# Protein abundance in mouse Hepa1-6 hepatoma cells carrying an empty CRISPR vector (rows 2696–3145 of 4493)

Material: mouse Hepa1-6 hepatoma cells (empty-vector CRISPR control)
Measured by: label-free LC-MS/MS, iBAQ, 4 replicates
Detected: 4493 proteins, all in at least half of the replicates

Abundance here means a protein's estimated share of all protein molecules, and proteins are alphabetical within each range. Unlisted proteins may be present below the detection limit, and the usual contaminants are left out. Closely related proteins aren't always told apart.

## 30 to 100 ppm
1200014J11Rik
15 kDa selenoprotein precursor (16716395)
2610301G19Rik
3110082I17Rik
septin-8 isoform 1 (39930477)
9030617O03Rik
9430016H08Rik
Aak1
Abca5
Abcb7
Abcd3
Abi1
Abt1
Acadvl
Acap2
Acot9
Acox1
Agpat5
Agps
Aim2
Aldh16a1
Amdhd2
Ap1g1
Ap3m1
Apeh
App
Araf
Arap1
Arfgap3
Arfrp1
Arhgap17
Arhgap27
Arih1
Arl8b
Arnt
Asun
Ate1
Atp2b1
Atp6ap1
Atpaf2
Atxn2l
Aurka
Aurkb
Axl
B4galnt1
Bag5
BC017643
Bckdk
Bphl
Brcc3
Bysl
Capn5
Cat
Ccdc101
Ccdc104
Ccdc127
Ccdc6
Ccdc94
Ccnh
Ccnt1
Cdc123
Cdc16
Cdc5l
Cdca8
Cdk5
Cdkn2aip
Cdyl
Cep55
Chid1
Ciao1
Clcc1
Clpb
Clptm1
Cobll1
Coil
Commd2
Commd6
Coq6
Coq7
Coq9
Cpm
Cpt1a
Crlf1
Crnkl1
Csk
Ctbp1
Ctdp1
Ctnnbl1
Ctr9
Cwc22
Cwf19l1
Cyb5r1
Dcaf13
Ddx27
Ddx49
Ddx52
Ddx56
Ddx58
Dennd5b
Dera
Dhcr24
Dhrs13
Dhrs4
Dhx32
Dnajc2
Dnttip2
Dpf2
Dph1
Dph6
Dync1i2
Ecd
Eif2b4
Eif4g2
Eif5b
Elac2
Epha7
Ephb4
Eps8
Eri1
Esyt2
Etv6
Ezh2
Fads1
Faf1
Fam108b
Fam120a
Fam160b1
Fam50a
Fam83g
Fbxo22
Fbxo3
Fkbp8
Flot1
Frk
Ftsj3
Fxr2
Gabpa
Gale
Galnt1
Gatad2b
Gclc
Gemin6
Gga1
Gigyf2
Glb1
Glyr1
Gmnn
Gns
Gpaa1
Gpd2
Gsk3a
Gstz1
Gtf2b
Gtf2e2
Gtf2i
Gtpbp4
Gtse1
Gusb
Hagh
Haus3
Haus4
Haus5
Hcfc1
Hdlbp
Herc4
Hexb
Hnf4a
Hnrnpul1
Hook2
Hspa14
Hspbap1
Hus1
Ifi35
Ilkap
Ipo5
Irf2bp1
Irf6
Isg20
Isoc1
Itga2
Itga6
Kat8
Kctd17
Kctd5
Kdm1a
Kifap3
Knop1
Lancl1
Lancl2
Larp1
Las1l
Lemd2
Letm1
Lmo7
Lnpep
LOC636306
Lpcat4
Lrpprc
Lrrc40
Lss
Lyrm4
Malsu1
Malt1
Map2k3
Map2k7
Mapk14
Mapk9
Marf1
Mau2
Mboat1
Mepce
Mex3d
Mina
Mms19
Mogs
Mroh1
Mrpl1
Mrpl15
Mrpl44
Mrpl47
Mrps22
Mrps9
Mrto4
Msh2
Mtap7d1
Mttp
Mut
Myo1b
Naa15
Naa16
Nacc1
Nampt
Napepld
Nbeal1
Ncapg
Ncbp1
Nceh1
Ndufb7
Nedd4
Nek7
Nemf
Nfyb
Ngly1
Noa1
Noc3l
Nol6
Nosip
Nrbp1
Nudt16
Nudt16l1
Nudt8
Nup155
Nup160
Nup54
Nup85
Oasl1
Obfc2b
Ogt
Osbp
Osbpl9
Oxnad1
Oxsr1
P2rx4
Paf1
Pak1
Pak2
Pak4
Pard6b
Pcdhgc3
Pdcl
Pdrg1
Pelo
Peo1
Pex19
Pgm2
Phf14
Phlda1
Pip4k2b
Pkn1
Plekha2
Plekha5
Plk1
Plod3
Pmf1
Pole4
Polr3c
Ppil2
Ppm1a
Ppox
Ppp1r18
Ppp1r9b
Ppp2r5d
Ppwd1
Prim1
Prim2
Prkaca
Prkar2a
Prkci
Prmt5
Prpf3
Prpf4b
Prps2
Psmd10
Ptcd3
Pter
Ptk2
Ptpn3
Ptrh1
Pus7
Pwwp2b
Pxn
Qrich1
R3hdm4
Rab12
Rab34
Rabep2
Rabggtb
Racgap1
Ralgps2
Rasa1
Raver1
Rbm12
Rbm47
Rbms1
Rfc3
Rfc5
Rfk
Rhox5
Rpap3
Rps6ka3
Rrm2
Rrp1b
Rtkn
Sacm1l
Samm50
Sars2
Scfd1
Scrn3
Sec24d
Sec63
Senp3
Serpinb9
Sestd1
Setd3
Sfr1
Sgms2
Sh3d19
Shb
Sigirr
Slc12a9
Slc7a1
Slc9a3r2
Slu7
Smarcc1
Smpd4
Smpdl3b
Snip1
Sntb1
Sntb2
Snx1
Snx17
Spata5l1
Spats2
Spg20
Sqrdl
Srp68
Srp72
Srpr
Srsf4
Stam2
Stim1
Stk24
Stk3
Strbp
Strip1
Strn
Strn4
Sugp1
Suox
Taf15
Taf8
Taf9
Tbc1d15
Tbce
Tcerg1
Tcirg1
Tdp2
Tefm
Telo2
Tex10
Th1l
Thbs1
Thoc3
Tmem106b
Tmem48
Tmpo
Tnip1
Tnpo3
Tns3
Tns4
Toe1
Top2a
Tor1aip2
Tox4
Tpp2
Trim16
Trim25
Trim26
Trim47
Trip6
Trmt1
Trmt2a
Trmt5
Tvp23b
Txlna
Txnrd3
Ubap1
Ube2s
Ubl5
Ubqln4
Ufsp2
Uimc1
Uprt
Utp11l
Utp6
Vcl
Vps25
Vps37a
Wash
Wdfy1
Wdhd1
Wdr46
Wdr6
Wdr70
Wdr92
Xpo5
Xrcc1
Xrcc5
Xrcc6
Yars
Zcchc8
Zfp148
Zfp259
Zfp428
Zfp687
Zfp787
Zfp830
Zw10
Zwint
Zyx